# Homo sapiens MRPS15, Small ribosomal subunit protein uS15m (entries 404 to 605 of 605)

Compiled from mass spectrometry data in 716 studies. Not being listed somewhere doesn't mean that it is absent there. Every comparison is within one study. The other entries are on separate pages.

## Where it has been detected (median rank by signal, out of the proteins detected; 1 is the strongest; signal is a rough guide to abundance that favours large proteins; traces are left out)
* HLE-B3 cells  rank 3100 of 4600 (1 study)
* A673 cells  rank 3500 of 5900 (2 studies)
* CaOV3 cells  rank 3200 of 5000 (1 study)
* A375R cells  rank 3400 of 5600 (1 study)
* colorectal tumor  rank 4100 of 8000 (2 studies, 4100 to 4200)
* iPSC-derived endothelial cells  rank 3800 of 6700 (1 study)
* 143B cells  rank 3100 of 4500 (1 study)
* A-498 cells  rank 4000 of 7400 (1 study)
* brain microvascular endothelial cells  rank 3400 of 5300 (3 studies, 3300 to 3400)
* pancreas  rank 3700 of 6200 (1 study)
* OPM-2 cells  rank 4200 of 8100 (1 study)
* HBEC3-KT cells  rank 3200 of 4600 (1 study)
* ML-2 cells  rank 3600 of 5800 (1 study)
* transplanted colon organoids  rank 3200 of 4700 (1 study)
* lung tumor  rank 3900 of 6800 (2 studies, 3000 to 4800)
* OCI-Ly1 cells  rank 4200 of 7900 (1 study)
* CA1 region of hippocampus  rank 3500 of 5300 (1 study)
* AMO-1 cells  rank 3400 of 5300 (1 study)
* perirhinal cortex  rank 3300 of 4900 (1 study)
* cerebral organoids  rank 4200 of 7500 (3 studies, 2600 to 4800)
* HEL cells  rank 3600 of 5500 (1 study)
* fibroblasts (Homo sapiens with human cytomegalovirus)  rank 3900 of 6600 (1 study)
* SKOV3-IP1 cells  rank 3900 of 6300 (1 study)
* ES-2 cells  rank 3400 of 4800 (1 study)
* KURAMOCHI cells  rank 3500 of 5100 (1 study)
* HFFF-TERT fibroblasts  rank 4100 of 6900 (2 studies, 3600 to 4600)
* cortical organoids  rank 3900 of 6100 (1 study)
* Mono-Mac-6 cells  rank 3800 of 6000 (1 study)
* PNT1A cells  rank 3600 of 5300 (1 study)
* HFFF-TERT fibroblasts (Homo sapiens with Vaccinia virus)  rank 4200 of 6900 (2 studies, 3700 to 4600)
* intestinal epithelial cell monolayers  rank 3700 of 5500 (1 study)
* NCI-H929 cells  rank 4600 of 8500 (1 study)
* granulosa cells  rank 3800 of 5700 (1 study)
* iPSC-derived midbrain progenitor cells  rank 4100 of 6700 (1 study)
* peripheral blood leukemia cells  rank 3800 of 5700 (2 studies, 3800 to 3900)
* MelJuSo cells  rank 4200 of 6700 (1 study)
* RS4;11 cells  rank 3900 of 5800 (1 study)
* pancreatic tumor  rank 4700 of 8200 (2 studies, 4200 to 5200)
* hESC-derived organoids  rank 4400 of 7200 (1 study)
* organotypic epidermis  rank 4200 of 6700 (1 study)
* placenta barrier model  rank 4300 of 7000 (1 study)
* Flp-In 293 cells  rank 4500 of 7700 (1 study)
* HCCLM3 cells  rank 4000 of 5800 (1 study)
* skin organoid epidermis  rank 4400 of 7100 (1 study)
* UT-7 cells  rank 4100 of 5900 (1 study)
* LM2 cells  rank 4600 of 7400 (1 study)
* synovial fibroblasts  rank 4200 of 6000 (1 study)
* melanoma  rank 4600 of 7300 (1 study)
* Ewing sarcoma cells  rank 4700 of 7300 (1 study)
* monocyte-derived macrophages  rank 4400 of 6300 (2 studies, 4000 to 4700)
* KBM-7 cells  rank 4900 of 7500 (1 study)
* cultured breast cell line  rank 4900 of 6900 (1 study)
* medulloblastoma  rank 5300 of 8200 (1 study)
* hippocampal graft (Homo sapiens with Mus musculus)  rank 5200 of 7600 (1 study)
* medulloblastoma tumor  rank 5400 of 8300 (1 study)
* mammary xenograft tumor (Homo sapiens with Mus musculus)  rank 5400 of 8100 (1 study)
* COR-L24 cells  rank 5800 of 8500 (1 study)

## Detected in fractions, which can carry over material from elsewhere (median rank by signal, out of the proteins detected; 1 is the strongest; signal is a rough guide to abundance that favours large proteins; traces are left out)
* HEK293T cells, mitoribosomes  rank 110 of 580 (1 study)
* K562 cells, mitochondria soluble fraction  rank 290 of 2200 (1 study)
* PC-3 cells, membranes  rank 440 of 4600 (1 study)
* HEK293T cells, mitochondria  rank 360 of 2700 (2 studies, 280 to 430)
* IMR-90 cells, insoluble fraction  rank 710 of 7300 (1 study)
* HEK293 cells, mitochondria  rank 660 of 5200 (4 studies, 260 to 800)
* H1299 cells, nuclear inclusions  rank 540 of 3300 (1 study)
* induced pluripotent stem cells, mitochondria-enriched membranes  rank 550 of 3300 (1 study)
* AMO-1 cells, cell surface  rank 700 of 3300 (1 study)
* K562 cells, mitochondria  rank 700 of 3100 (1 study)
* HAP1 cells, mitochondria  rank 730 of 2700 (1 study)
* RPE1 cells, chromatin  rank 940 of 4600 (1 study)
* Huh7 cells, cytoplasm  rank 1200 of 5700 (1 study)
* engineered vascular tissue, ECM-enriched extract (guanidine)  rank 1500 of 7800 (1 study)
* metastatic melanoma tissue, extracellular vesicles  rank 1300 of 6000 (1 study)
* RPMI 8226 cells, cell surface  rank 1000 of 3400 (1 study)

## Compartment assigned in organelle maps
* mitochondrion  U2OS cells, Flp-In 293 cells, MRC-5 cells, fibroblasts, HFFF2 cells, liver, HEK293 cells, SGBS adipocytes, iNeurons, iPSC-CMs, A549 cells

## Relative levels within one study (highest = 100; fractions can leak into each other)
* biliary tract cancer cell lines 100, thyroid cancer cells 89, upper aerodigestive tract cancer cell lines 84, soft tissue cancer cell lines 77, down to autonomic ganglia cancer cell lines 41
* HL-60 cells 100, ME-1 cells 81, SD-1 cells 74, SIG-M5 cells 73, down to UT-7 cells 29
* SU.86.86 cells 100, KYSE-270 cells 81, TT cells 68, COR-L24 cells 26
* HepG2 cells 100, PH5CH hepatocytes 78, HuH-6 cells 73, HuH-1 cells 73, down to Hep3B cells 46
* K562 cells 100, MCF7 cells 85, BLM cells 84, SK-MEL-2 cells 78, down to NCI-H1975 cells 43
* SW1990 cells 100, AsPC-1 cells 92, PANC-1 cells 88, HPAC cells 60, down to Panc 10.05 cells 4
* PH5CM-LTb1 cells 100, HepG2 cells 87, PH5CH-LTm cells 82, PH5CH cells 68, down to Hep3B cells 40
* fractions of neural stem cells: whole 100, cytosol 92, nucleus 45
* MCF10A cells 100, BT-549 cells 28, MDA-MB-231 cells 27
* fractions of HEK293T cells: whole 100, microsomes 52, REEP5-positive ER membrane vesicles 43
* fractions of MDA-MB-231 cells: motile vesicles 100, blebbisomes 45, large extracellular vesicles 9, small extracellular vesicles 1

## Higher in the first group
* primary B cells isolated from human peripheral blood and cultured | EBV infection (4 days) vs uninfected | 1.7-fold (n=3)
* primary B cells isolated from human peripheral blood and cultured | EBV infection (7 days) vs uninfected | 1.8-fold (n=3)
* primary B cells isolated from human peripheral blood and cultured | EBV infection (14 days) vs uninfected | 1.7-fold (n=3)
* primary B cells isolated from human peripheral blood and cultured | EBV infection (28 days) vs uninfected | 1.6-fold (n=3)
* adipocytes differentiated in culture from stromal vascular fraction cells of human subcutaneous adipose tissue | rosiglitazone vs solvent control | 1.9-fold (n=7)
* patient-derived GNS166 glioma stem cells cultured as adherent neural stem cell cultures | 5 µM FRB44 vs untreated | 1.5-fold (n=4)
* human HEK293 cells | MFN2-FLAG re-expression vs MFN2 knockout | 1.5-fold (n=5)
* human HFF-1 foreskin fibroblasts | HCMV infection (72 h) vs mock, in wild-type cells | 1.6-fold (n=4)
* human HMC3 microglial cells | narciclasine (24 h) vs DMSO | 1.8-fold (n=3)
* human HMC3 microglial cells | Torin2 (24 h) vs DMSO | 2-fold (n=3)
* human HT-29 colorectal adenocarcinoma cells | 50 µM mitragynine (24 h) vs DMSO vehicle | 1.6-fold (n=5)
* human Ff-I01 iPSCs differentiated into hepatocyte-like cells in 2D culture | day 11 of differentiation vs day 0 iPSCs | 1.3-fold (n=3)
* human Ff-I01 iPSCs differentiated into hepatocyte-like cells in 2D culture | day 13 of differentiation vs day 0 iPSCs | 1.6-fold (n=3)
* human Ff-I01 iPSCs differentiated into hepatocyte-like cells in 2D culture | day 17 of differentiation vs day 0 iPSCs | 2.1-fold (n=2)
* human Ff-I01 iPSCs differentiated into hepatocyte-like cells in 2D culture | day 21 of differentiation vs day 0 iPSCs | 1.9-fold (n=3)
* human K029A melanoma cells | chronic BRAF-inhibitor resistant vs parental, both DMSO-treated | 1.4-fold (n=3)
* human K562 chronic myeloid leukemia cells and their imatinib-resistant derivative ImR | imatinib-resistant ImR vs parental K562, both drug-free | 3.2-fold (n=4)
* liver tissue from patients with hepatocellular carcinoma | hepatocellular carcinoma tumor vs adjacent non-tumor tissue | 2.5-fold (n=124)
* human LM3 hepatocellular carcinoma cells | MALAT1 knockdown vs negative control | quantified only in MALAT1 knockdown (n=3)
* human LNCaP prostate cancer cells vs human RWPE-1 benign prostate epithelial cells | LNCaP prostate cancer cells vs benign RWPE-1 cells, both in MEM | 1.9-fold (n=3)
* human MM.1S multiple myeloma cells | E14 (1 µM, 18 h) vs DMSO | 1.5-fold (n=4)
* human PANC-1 pancreatic cancer cells | PRLX-93936 (500 nM, 10 h) vs DMSO | 1.5-fold (n=3)
* pancreatic cells differentiated in vitro from human embryonic stem cell line HUES8 | day 59 duct-like organoids vs day 13 pancreatic progenitors | 1.5-fold (n=3)
* human PaTu-8902 pancreatic cancer cells | 500 nM brequinar (7 days) vs DMSO | 1.5-fold (n=3)
* human SH-SY5Y neuroblastoma cells | FT671 vs DMSO, undifferentiated | 1.7-fold (n=3)
* human SH-SY5Y neuroblastoma cells | retinoic acid in 10% FBS for 6 days vs undifferentiated | 1.7-fold (n=3)
* human THP-1 cells | Semliki Forest virus infection vs mock | 1.9-fold (n=4)
* PMA-differentiated human THP-1 macrophages | MVA infection (12 h) vs mock-infected (12 h) | 1.4-fold (n=2)
* PMA-differentiated human THP-1 macrophages | MVA infection with cytosine arabinoside (12 h) vs mock-infected (12 h) | 1.4-fold (n=2)

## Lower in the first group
* differentiated polarized monolayers of human ARPE-19 cells | LPS (24 h) vs untreated | 2.5-fold (n=3)
* human ASC/TERT1 adipose-derived mesenchymal stem cells carrying a control shRNA vector | osteogenic induction for 14 days vs growth medium (day 0), control shRNA cells | 1.8-fold (n=3)
* human BT-549 breast cancer cells vs human MCF-10A breast epithelial cells | BT-549 triple-negative breast cancer cells vs non-tumorigenic MCF-10A cells | 3.5-fold (n=9)
* cultured human cancer cells | IMT1 (24 h) vs untreated | 3.3-fold (n=5)
* cultured human cancer cells | IMT1 (48 h) vs untreated | 3.3-fold (n=5)
* cultured human cancer cells | IMT1 (96 h) vs untreated | 4.2-fold (n=5)
* engineered cardiac microtissues from human embryonic stem cell-derived cardiomyocytes and fibroblasts | hESC-macrophage engraftment vs no macrophages, day 3 | 1.7-fold (n=7)
* human cerebral organoids derived from stem cells | day 43 vs day 0 of differentiation | 1.3-fold (n=4)
* human cerebral organoids derived from stem cells | day 70 vs day 0 of differentiation | 1.5-fold (n=4)
* human cerebral organoids derived from stem cells | day 120 vs day 0 of differentiation | 1.5-fold (n=4)
* human DU145 prostate cancer cells | GC7 vs untreated | 2.4-fold (n=3)
* embryoid bodies differentiated from human hi12 iPSCs vs human hi12 induced pluripotent stem cells | embryoid bodies vs iPSCs | 1.4-fold (n=3)
* embryoid bodies differentiated from human H9 embryonic stem cells vs human H9 embryonic stem cells | embryoid body differentiation vs undifferentiated stem cells | 1.3-fold (n=3)
* normal human epidermal keratinocytes cultured from neonatal foreskin | Q-VD-OPh vs DMSO vehicle | 11-fold (n=3)
* mitochondria isolated from human HEK293 cells | GTPBP8 knockout vs wild type | 2.1-fold (n=3)
* human HEK293 cells | MFN2 knockout vs wild type | 1.6-fold (n=5)
* human HEK293 cells | COX6B1 knockout vs wild type | 2.2-fold (n=3)
* human HEK293 cells | ATP5F1B knockout vs wild type | 1.8-fold (n=3)
* human HEK cells with inducible His-tagged SPG7 | doxycycline-induced SPG7 E409Q vs uninduced (DMSO) | 3.5-fold (n=5)
* human HEK293T cells | chronic heat stress 39 °C for 4 days vs 37 °C, Hsp90α knockout | 1.9-fold (n=3)
* human HEK293T cells | chronic heat stress 39 °C for 4 days vs 37 °C, Hsp90β knockout | 1.7-fold (n=3)
* 3D spheroids of primary human hepatocytes | serum-free substitute vs fetal bovine serum at seeding, 3 weeks culture | 1.5-fold (n=4)
* human HT-1080 fibrosarcoma cells | elesclomol with CuCl2 vs vehicle (DMSO) | 1.6-fold (n=3)
* human hTERT RPE-1 retinal pigment epithelial cells | ionizing radiation-induced senescence vs proliferating cells | 1.7-fold (n=4)
* human Huh7 hepatoma cells | SARS-CoV infection (24 h) vs mock | 1.5-fold (n=3)
* human Huh7 hepatoma cells | SARS-CoV infection (48 h) vs mock | 1.4-fold (n=3)
* human induced pluripotent stem cells differentiated into keratinocytes in culture | passage 0 vs day 17 of differentiation | 1.6-fold (n=5)
* human iPSC-derived (KOLF2.1J) neurons differentiated for 21 days | HSV-1 (MOI 1, 5 days) vs mock infection | 1.6-fold (n=3)
* lysosomes isolated by Lyso-IP from human K562 CRISPRi cells (total lysosomal extract) | MYLIP knockdown vs non-targeting control | 1.4-fold (n=3)
* lysosomes isolated by Lyso-IP from human K562 CRISPRi cells (total lysosomal extract) | ATP6V1E1 knockdown vs non-targeting control | 1.4-fold (n=3)
* human LNCaP prostate cancer cells | GC7 vs untreated | 1.8-fold (n=3)
* human LUHMES cells differentiated towards neurons in culture | day 15 of differentiation vs day 0, wild type | 1.9-fold (n=3)
* human MCF-7 breast cancer cells FACS-sorted from 3D spheroids | co-culture with neural progenitor cells vs spheroids alone | 1.3-fold (n=4)
* human MDA-MB-231 triple-negative breast cancer cells | TR-57 (150 nM, 48 h) vs DMSO vehicle | 3.5-fold (n=11)
* human MDA-MB-231 breast cancer cells vs human MCF-10A breast epithelial cells | MDA-MB-231 triple-negative breast cancer cells vs non-tumorigenic MCF-10A cells | 3.4-fold (n=9)
* human MOLM-14 acute myeloid leukemia cells | 100 nM crenolanib vs DMSO control | 1.3-fold (n=3)
* monocyte-derived myeloid cells from healthy human blood donors | CAF-induced MDSC vs immature dendritic cells | 1.8-fold (n=3)
* human RD embryonal rhabdomyosarcoma cells | STAU1 knockdown vs control | 1.5-fold (n=3)
* human ReNcell neural stem cells differentiated into neurons | day 8 vs day 0 of neuronal induction, 2D culture | 1.4-fold (n=2)
* in vitro differentiated human SGBS adipocytes | 10 µM TBBPA vs DMSO (8 days) | 1.7-fold (n=4)
* human SKBR3 cells | 10-fold excess cysteine vs complete medium (24 h) | 1.5-fold (n=3)
* human U1 promonocytic cells latently infected with HIV-1 | DON vs untreated | 1.4-fold (n=3)
* human U1 promonocytic cells latently infected with HIV-1 | DON plus prostratin vs untreated | 1.3-fold (n=3)

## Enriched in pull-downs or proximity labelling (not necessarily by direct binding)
* anti-His pull-downs from human A549 lung carcinoma cells transfected with GFP-His-tagged constructs | NCAP-GFP-His pull-down vs GFP-His alone, both untreated | 3.4-fold (n=3)
* GFP pull-downs from chromatin-enriched fractions of human cells | GFP-ELOF1 pull-down vs GFP alone, untreated | 2.8-fold (n=4)
* GFP pull-downs from chromatin-enriched fractions of human cells | GFP-ELOF1 pull-down vs GFP alone, after UV | 2.4-fold (n=4)
* GFP pull-downs from chromatin-enriched fractions of human cells | mutant GFP-ELOF1 pull-down vs GFP alone, untreated | 3-fold (n=4)
* GFP pull-downs from chromatin-enriched fractions of human cells | mutant GFP-ELOF1 pull-down vs GFP alone, after UV | 3.1-fold (n=4)
* streptavidin pull-downs from human cultured cells expressing BirA*-Flag fusions | PHB2-BirA*-Flag pull-down vs BirA*-Flag alone | 6.4-fold (n=3)
* streptavidin bead pull-downs from lysates of differentiated human KM571 muscle cells | LNA phosphorothioate SSO pull-down vs beads alone | quantified only in LNA SSO (n=3)
* streptavidin bead pull-downs from lysates of differentiated human KM571 muscle cells | 2'MOE phosphorothioate SSO pull-down vs beads alone | quantified only in 2'MOE SSO (n=3)
* streptavidin bead pull-downs from lysates of differentiated human KM571 muscle cells | tcDNA phosphorothioate SSO pull-down vs beads alone | quantified only in tcDNA SSO (n=3)
* streptavidin bead pull-downs from lysates of differentiated human KM571 muscle cells | tcDNA TSB-C1 pull-down vs beads alone | quantified only in tcDNA TSB-C1 (n=3)
* streptavidin bead pull-downs from lysates of differentiated human KM571 muscle cells | tcDNA TSB-T3 pull-down vs beads alone | quantified only in tcDNA TSB-T3 (n=3)
* anti-RING1B pull-downs from human fibroblasts vs anti-IgG pull-downs from human fibroblasts | RING1B pull-down vs IgG control, cycling cells | quantified only in Cycling RING1B (n=3)
* poly(A) RNA-bound proteins from mitochondria isolated from 4-thiouridine-labelled human HEK293e cells | UV crosslinked vs non-crosslinked | quantified only in crosslinked (n=3)
* streptavidin pull-downs of biotinylated proteins from human HEK293 Flp-In cells expressing TurboID-RNF10 vs streptavidin pull-downs of biotinylated proteins from human HEK293 Flp-In cells expressing TurboID-eGFP | TurboID-RNF10 (24 h) pull-down vs TurboID-eGFP (6 h induction) pull-down | 2.5-fold (n=3)
* Strep-Tactin pull-downs from human HEK293T cell lysate | H1.2 pull-down vs empty beads | 220-fold (n=3)
* Strep/FLAG-tag pull-downs from human HEK293T cells | LCA5 pull-down vs RAF1 control pull-down, in TTC30A/B double knockout cells | 2.8-fold (n=4)
* anti-HA pull-downs from human HEK293T cells | HA-NS1 (F103/M106, G184) pull-down vs untransfected control | 2.4-fold (n=4)
* anti-FLAG pull-downs from human HEK293T cells | Flag-YTHDC1 pull-down vs empty vector pull-down | 7.1-fold (n=3)
* anti-HA pull-downs from human Huh7.5 hepatoma cells | HA-tagged IGF2BP2 pull-down vs empty-vector control pull-down, mock-infected | quantified only in IGF2BP2 mock (n=5)
* anti-HA pull-downs from human Huh7.5 hepatoma cells | HA-tagged IGF2BP2 pull-down vs empty-vector control pull-down, Zika virus-infected | quantified only in IGF2BP2 ZIKV (n=5)
* anti-GFP pull-downs from human MDA-MB-231 cells expressing SRSF7-GFP vs anti-GFP pull-downs from human MDA-MB-231 cells expressing GFP | SRSF7-GFP pull-down vs GFP alone, both with DMSO-free untreated cells | 7.5-fold (n=4)
* anti-IgG, anti-CXXC1 and anti-SETD1 immunoprecipitations from human multiple myeloma cells | CXXC1 pull-down vs IgG control | 2.9-fold (n=4)
* anti-EVI1 immunoprecipitates from nuclear lysates of human MUTZ3 cells vs IgG control immunoprecipitates from nuclear lysates of human MUTZ3 cells | EVI1 IP vs IgG IP, in 4x PLASS control cells | quantified only in EVI1 IP PLASS (n=3)
* immunoprecipitates from human MV4-11 acute myeloid leukemia cells | anti-USP15 IP vs IgG IP, both after mitomycin C | 2.8-fold (n=3)
* anti-FLAG pull-downs from human OVCAR5 cells | FLAG-CT45 pull-down vs FLAG alone | 4-fold (n=3)
* anti-V5 pull-downs from human OVCAR5 ovarian cancer cells | V5-CT45 pull-down vs V5 alone | 2.7-fold (n=3)
* GFP-Trap pull-downs from human U2OS cells with doxycycline-inducible GFP-FAM111 constructs | GFP-FAM111A wild type with doxycycline vs no doxycycline | 6.1-fold (n=3)
* anti-GFP pull-downs from human U2OS (FRT) XPC-knockout cells expressing GFP-tagged proteins | XPC-GFP pull-down vs GFP-NLS pull-down, both UV-C irradiated | 11-fold (n=4)
* anti-Cav-1 pull-downs from human XG-21 myeloma cells vs anti-IgG isotype control pull-downs from human XG-21 myeloma cells | Cav-1 pull-down vs IgG isotype control pull-down | quantified only in Cav-1 IP (n=5)

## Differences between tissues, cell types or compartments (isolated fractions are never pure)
* Homo sapiens CD4+ T cells | membrane/organelle fraction vs cytosol, resting cells | 5-fold higher (n=3)
* Homo sapiens | cultured fibroblasts vs cultured keratinocytes | 4.4-fold lower (n=5)
* Homo sapiens | foreskin fibroblasts vs H9 embryonic stem cells | 1.5-fold lower (n=3)
* Homo sapiens | HCT116 vs HCT15 cells, both with BSA vehicle | 1.7-fold higher (n=6)
* Homo sapiens HEK293F cells | nuclear fraction vs cytoplasmic fraction | 1.7-fold higher (n=4)
* human HEK293T cells expressing cleavable epitope-tagged REEP5 | microsomes vs cell lysate | 2-fold lower (n=3)
* human HEK293T cells expressing cleavable epitope-tagged SEC61b | microsomes vs cell lysate | 2.4-fold lower (n=3)
* extracellular vesicles from human MDA-MB-231 breast cancer cells | MoVes vs small EVs | 93-fold higher (n=3)
* human neural stem cells | nucleus vs whole cell input | 2.2-fold lower (n=4)
* human neural stem cells | nucleus vs cytosol | 2-fold lower (n=4)
* Homo sapiens trophectoderm stem cells | extruded nanovesicles vs whole cell lysate | quantified only in Extruded NVs (n=5)
* Homo sapiens | whole adipose tissue vs stromal vascular fraction | 1.8-fold higher (n=7)

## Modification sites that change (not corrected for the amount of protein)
* S244 phosphorylation (P82914): human BL-2 Burkitt lymphoma cells | 30 min anti-IgM stimulation vs unstimulated, both with DMSO solvent | 1.4-fold lower (n=2)
* S244 phosphorylation (P82914): human pancreatic ductal adenocarcinoma cells | copanlisib (24 h) vs vehicle control (24 h) | 2-fold lower (n=3)
* S244 phosphorylation (P82914): human pancreatic ductal adenocarcinoma cells | copanlisib plus subasumstat (24 h) vs vehicle control (24 h) | 2.1-fold lower (n=3)
* S244 phosphorylation (P82914): human pluripotent stem cells differentiating into cerebral organoids | 8 days vs 0 min of differentiation | 1.9-fold lower (n=4)